Protein mono-ADP-ribosyltransferase PARP12 (Parp12) in Rattus norvegicus

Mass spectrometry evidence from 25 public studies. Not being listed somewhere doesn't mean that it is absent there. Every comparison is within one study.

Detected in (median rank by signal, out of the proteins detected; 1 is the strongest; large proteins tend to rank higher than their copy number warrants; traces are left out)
- ovary; no. 820 of 2400 (1 study)
- neurointermediate lobe of pituitary; no. 2000 of 7400 (2 studies, 1400 to 2500)
- cardiomyocytes; no. 1700 of 5500 (1 study)
- Sertoli cells; no. 1800 of 4400 (1 study)
- NR8383 cells; no. 2100 of 6000 (1 study)
- cultured neuronal cells; no. 2200 of 6300 (1 study)
- lung; no. 2600 of 7600 (2 studies, 2400 to 2700)
- INS-1E cells; no. 3000 of 10000 (1 study)
- kidney; no. 2700 of 7300 (3 studies, 2300 to 4200)
- liver; no. 2000 of 3500 (3 studies, 1400 to 2100)
- glomerulus; no. 2800 of 6200 (1 study)
- kidney tubules; no. 2800 of 5900 (1 study)
- prostate; no. 2400 of 3900 (1 study)
- heart; no. 3700 of 6500 (2 studies, 3600 to 3700)
- INS-1 cells; no. 3400 of 5000 (1 study)
- left atrium; no. 3800 of 5600 (1 study)
- right atrium; no. 3800 of 5700 (1 study)
- spinal cord; no. 4200 of 6900 (2 studies, 4100 to 4400)
- bone marrow mesenchymal stromal cells; no. 4500 of 7300 (1 study)

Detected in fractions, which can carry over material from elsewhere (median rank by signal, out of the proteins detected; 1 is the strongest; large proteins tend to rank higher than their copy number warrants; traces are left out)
- INS-1E cells, cytoplasm; no. 1800 of 6800 (1 study)

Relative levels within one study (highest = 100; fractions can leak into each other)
- fractions of INS-1E cells: cytoplasm 100, whole 56, nucleus 38, membranes 31

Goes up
- NHE6 knockout vs wild type, in hippocampus of 8.5-month-old male rats: 1.3-fold (n=7)
- 7-day myotubes vs undifferentiated myoblasts, in membrane-enriched fraction of rat L6 myoblast cell line differentiated into myotubes: 1.3-fold (n=3)

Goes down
- angiotumoroid (tumor cells plus microvascular fragments) vs tumor cell spheroid, in angiotumoroids of primary rat breast tumor cells co-cultured with adipose-derived microvascular fragments in low-attachment culture vs spheroids of primary rat breast tumor cells grown in low-attachment culture: 2.1-fold (n=4)
- angiotumoroid (tumor cells plus microvascular fragments) vs microvascular fragment spheroid, in angiotumoroids of primary rat breast tumor cells co-cultured with adipose-derived microvascular fragments in low-attachment culture vs spheroids of rat adipose-derived microvascular fragments grown in low-attachment culture: 1.8-fold (n=4)

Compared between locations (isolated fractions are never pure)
- membrane fraction vs total lysate, in Rattus norvegicus INS-1E cells: 2.2-fold lower (n=3)
- nucleus vs total lysate, in Rattus norvegicus INS-1E cells: 1.5-fold lower (n=3)
- testis vs kidney, in Rattus norvegicus: 1.8-fold lower (n=4)